== Daphnia magna APZ42_021938 (Eukaryotic translation initiation factor 2A) ==

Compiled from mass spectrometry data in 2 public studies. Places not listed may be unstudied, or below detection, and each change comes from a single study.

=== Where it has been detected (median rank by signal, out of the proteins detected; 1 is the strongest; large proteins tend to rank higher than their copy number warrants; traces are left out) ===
- gut — rank 1900 of 5000 (1 study)
- whole organism — rank 1300 of 2300 (1 study)
- whole body — rank 2300 of 4400 (1 study)